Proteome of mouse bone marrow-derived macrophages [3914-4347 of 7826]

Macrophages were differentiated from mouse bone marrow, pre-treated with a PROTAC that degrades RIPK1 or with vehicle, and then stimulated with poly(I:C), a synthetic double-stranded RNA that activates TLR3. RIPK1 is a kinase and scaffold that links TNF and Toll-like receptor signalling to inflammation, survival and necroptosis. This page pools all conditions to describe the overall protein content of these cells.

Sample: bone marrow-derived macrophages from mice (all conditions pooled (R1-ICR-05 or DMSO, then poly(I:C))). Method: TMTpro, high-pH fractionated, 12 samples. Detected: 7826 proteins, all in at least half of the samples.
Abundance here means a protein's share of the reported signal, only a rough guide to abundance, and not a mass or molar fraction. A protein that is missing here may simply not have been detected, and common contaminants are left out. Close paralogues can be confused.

rank	symbol	abundance (ppm)
3914	Tlr2	59
3915	Stat5a	59
3916	Mrps26	59
3917	Stim2	58
3918	Msrb2	58
3919	Cpped1	58
3920	Ndrg3	58
3921	Afg1l	58
3922	Snrpb2	58
3923	Golga1	58
3924	Rcn3	58
3925	Txnrd2	58
3926	Echdc1	58
3927	Rin3	58
3928	Prmt9	58
3929	Timm8b	58
3930	Rab43	58
3931	Rin2	58
3932	Atxn1l	58
3933	Agtpbp1	58
3934	Rpp40	58
3935	Gcfc2	58
3936	Camsap1	58
3937	Rida	58
3938	Rps6kc1	58
3939	Clptm1l	58
3940	Cenpc	58
3941	Bag2	58
3942	Chst12	58
3943	Pten	58
3944	Ssu72	58
3945	Atp6v0d2	58
3946	Tbck	58
3947	Nhsl3	58
3948	Thoc6	58
3949	Dpy30	58
3950	Q3UE31	58
3951	Cyld	57
3952	Dag1	57
3953	Ipo13	57
3954	Mcrip1	57
3955	Letmd1	57
3956	Ptcd2	57
3957	Atad1	57
3958	Snx16	57
3959	Irf3	57
3960	Sf3b4	57
3961	Mrpl57	57
3962	Ppan	57
3963	Mrtfa	57
3964	Snx20	57
3965	Cbr4	57
3966	Nrde2	57
3967	Mtmr2	57
3968	Brd1	57
3969	Nme3	57
3970	Trim12a	57
3971	Rnf14	57
3972	Cep135	57
3973	Bckdk	57
3974	Lclat1	57
3975	Tnfrsf1b	57
3976	Emg1	57
3977	Pign	57
3978	Fcgr4	57
3979	Polr2d	57
3980	Pold2	57
3981	Tut1	57
3982	Szrd1	57
3983	Traf2	57
3984	Dip2a	57
3985	Srfbp1	57
3986	Telo2	57
3987	Lsm2	57
3988	Gsdme	57
3989	Dtd2	56
3990	Flcn	56
3991	Ankib1	56
3992	Eogt	56
3993	Krit1	56
3994	Rab24	56
3995	Dhrs3	56
3996	Ipo11	56
3997	Rab13	56
3998	Nup35	56
3999	Mrps15	56
4000	Cask	56
4001	Cdc26	56
4002	Il1rap	56
4003	Dgcr8	56
4004	Birc5	56
4005	Tmem120a	56
4006	Pip4p1	56
4007	Irak3	56
4008	Abcd2	56
4009	Ppp4c	56
4010	Cnrip1	56
4011	C9orf72	56
4012	Jak3	56
4013	Cd63	56
4014	Pigs	56
4015	Gle1	56
4016	Tigar	56
4017	Ap2s1	56
4018	Traf6	56
4019	Coq5	56
4020	Ahsa2	56
4021	Mecp2	56
4022	Sfr1	56
4023	Acap1	56
4024	Pdlim1	56
4025	S100a1	56
4026	Tab1	56
4027	Cetn3	55
4028	Tasor	55
4029	Lsm4	55
4030	Cdk7	55
4031	Dcp2	55
4032	Cd177	55
4033	Trappc1	55
4034	Gabarap	55
4035	Lias	55
4036	Arfrp1	55
4037	Phc2	55
4038	Rnf123	55
4039	Tle3	55
4040	Fgfr1op2	55
4041	Tec	55
4042	Comtd1	55
4043	Prpf39	55
4044	Diaph3	55
4045	Speg	55
4046	Crebbp	55
4047	Palm	55
4048	Aida	55
4049	Vti1b	55
4050	Ap5z1	55
4051	Clns1a	55
4052	Eipr1	55
4053	Hjurp	55
4054	Cfap36	55
4055	Faim	55
4056	Carm1	55
4057	Poldip2	55
4058	Nubp1	55
4059	Fer	55
4060	D17h6s53e	55
4061	Kras	54
4062	Sfxn5	54
4063	Gmpr	54
4064	Wdr62	54
4065	Maz	54
4066	Fundc2	54
4067	Ybx3	54
4068	Junb	54
4069	Kiaa2013	54
4070	Zfyve19	54
4071	Isg15	54
4072	Sema4a	54
4073	Hypk	54
4074	Fhl2	54
4075	Rsbn1	54
4076	Tpmt	54
4077	Vps4a	54
4078	Nab2	54
4079	Ogfod1	54
4080	Cnot9	54
4081	Ghdc	54
4082	Tma16	54
4083	Ndufab1	54
4084	Clp1	54
4085	Cntrl	54
4086	Senp1	54
4087	Psph	54
4088	Zc2hc1a	54
4089	Cyria	54
4090	Mrpl22	54
4091	Fnip2	54
4092	Mapkapk3	54
4093	Xpnpep3	54
4094	Rpf2	54
4095	Zranb2	54
4096	Gsk3b	54
4097	Zdhhc13	54
4098	Abcc5	54
4099	Mettl26	54
4100	Utp3	54
4101	Dctn5	54
4102	Mien1	54
4103	Ublcp1	54
4104	Ctnnb1	54
4105	Rbmx	53
4106	Mtmr1	53
4107	Ssna1	53
4108	Snx15	53
4109	Dse	53
4110	Timeless	53
4111	Glmn	53
4112	Iigp1	53
4113	Ccdc134	53
4114	Gnptab	53
4115	Lsm12	53
4116	Nudt16	53
4117	Qrsl1	53
4118	Pggt1b	53
4119	Mon1b	53
4120	Commd5	53
4121	Aagab	53
4122	Rhot2	53
4123	Zfp36l2	53
4124	Cdc16	53
4125	Alox5ap	53
4126	Nubp2	53
4127	Col6a2	53
4128	Etv6	53
4129	Ect2	53
4130	Fbln2	53
4131	Limd2	53
4132	Calcoco1	53
4133	Zfpl1	53
4134	Nck1	53
4135	Pwp1	53
4136	Med24	53
4137	Acod1	53
4138	Hsbp1	53
4139	Setx	53
4140	Cep162	53
4141	Ubap1	53
4142	Prpf38a	53
4143	Scfd2	52
4144	Imp4	52
4145	Pwp2	52
4146	Trmt11	52
4147	Ttc5	52
4148	Tsc2	52
4149	Ints12	52
4150	Scarf1	52
4151	Mepce	52
4152	Pgs1	52
4153	Rbx1	52
4154	Dbn1	52
4155	Ubl4a	52
4156	Kdm6a	52
4157	Abcb6	52
4158	Tpst2	52
4159	Qrich1	52
4160	Ptpn18	52
4161	Dipk2a	52
4162	Slc26a2	52
4163	Rnf13	52
4164	Ripk2	52
4165	Csf2ra	52
4166	Ints9	52
4167	Mphosph8	52
4168	Aurkb	52
4169	Phf14	52
4170	Afg2a	52
4171	Commd4	52
4172	Gch1	52
4173	Arl2	52
4174	Btf3l4	52
4175	Milr1	52
4176	H3c2	52
4177	Tonsl	52
4178	Gtf2a2	52
4179	C1qc	52
4180	Thoc3	52
4181	Sirt1	52
4182	Wdr77	51
4183	Zfp91	51
4184	Pfkfb2	51
4185	Ubqln1	51
4186	Clk3	51
4187	Specc1l	51
4188	Sppl2a	51
4189	Strn4	51
4190	Gamt	51
4191	Stx17	51
4192	Trim65	51
4193	Arf5	51
4194	Nenf	51
4195	Pex5	51
4196	Mlh1	51
4197	Ciao3	51
4198	Diablo	51
4199	Dgke	51
4200	Smg9	51
4201	Fyn	51
4202	Cnot11	51
4203	Dmxl2	51
4204	Ddx31	51
4205	Guf1	51
4206	Gatb	51
4207	Slc39a6	51
4208	Tmem104	51
4209	Tefm	51
4210	Lrrc8a	51
4211	Exog	51
4212	Paip1	51
4213	Ddx50	51
4214	Utp11	51
4215	Rab27a	51
4216	Slc5a3	51
4217	Nqo1	51
4218	Napsa	51
4219	Pcyox1l	51
4220	Lamtor2	51
4221	Hfe	51
4222	Stx11	50
4223	Chmp6	50
4224	Tk1	50
4225	Nsmce1	50
4226	Arl11	50
4227	R3hcc1l	50
4228	Edem1	50
4229	Irgq	50
4230	Kat7	50
4231	Bles03	50
4232	Ppm1h	50
4233	Casc3	50
4234	Chkb	50
4235	Ndufa2	50
4236	Rexo4	50
4237	Rassf1	50
4238	Gcdh	50
4239	Cd47	50
4240	Steep1	50
4241	Pir	50
4242	Cr1l	50
4243	Borcs5	50
4244	Spryd4	50
4245	Naxd	50
4246	Mtmr12	50
4247	Mib2	50
4248	Trmt10c	50
4249	Polr1c	50
4250	Taf2	50
4251	Emc7	50
4252	Dohh	50
4253	Mafg	50
4254	Brd7	50
4255	Dmap1	50
4256	Noc3l	50
4257	Nmes1	50
4258	Rbm7	50
4259	Dimt1	50
4260	Iap	50
4261	Tomm20	50
4262	Commd2	50
4263	Cic	50
4264	Cstf2	50
4265	Trps1	50
4266	Mrps31	50
4267	Armh3	49
4268	Sphk2	49
4269	Snap47	49
4270	Sp1	49
4271	Ttc4	49
4272	Adgre5	49
4273	Wbp4	49
4274	Ssr4	49
4275	Mycbp	49
4276	Map4k1	49
4277	Itga2b	49
4278	Pde2a	49
4279	B4galt7	49
4280	Nom1	49
4281	Vamp4	49
4282	Gpat4	49
4283	Tspan14	49
4284	Pigu	49
4285	Spi1	49
4286	Gcat	49
4287	Mtr	49
4288	Wac	49
4289	Ptpn9	49
4290	Igsf6	49
4291	Clcn6	49
4292	Cyp4f3	49
4293	Rere	49
4294	Rad51b	49
4295	Dusp22	49
4296	Rfx1	49
4297	Arpc1a	49
4298	Mast3	49
4299	Ntan1	49
4300	Rpap1	49
4301	Mapk9	49
4302	Rab11b	49
4303	Tle4	49
4304	Inpp4a	49
4305	Lrrc20	49
4306	Ndufaf1	48
4307	Dph6	48
4308	Top3a	48
4309	Stx3	48
4310	Tox4	48
4311	Abi3	48
4312	Gne	48
4313	Ubl5	48
4314	Bltp1	48
4315	Nit1	48
4316	Ptp4a2	48
4317	Q91WE4	48
4318	Elp2	48
4319	Sike1	48
4320	Oxsm	48
4321	Dynlrb1	48
4322	Arl6ip6	48
4323	Uprt	48
4324	Eif4a2	48
4325	Ubn1	48
4326	Khdc4	48
4327	Ythdf1	48
4328	Mtfr1l	48
4329	Gfer	48
4330	Suox	48
4331	Fnip1	48
4332	Sumf1	48
4333	Mastl	48
4334	Pisd	48
4335	Gramd4	48
4336	Ubac2	48
4337	Sdf2	48
4338	Znf687	48
4339	Prorsd1	48
4340	Dxo	48
4341	Uqcc2	48
4342	Wwp2	48
4343	Otulinl	48
4344	Pcif1	48
4345	Rbm8a	48
4346	Als2	48
4347	Lrrk1	48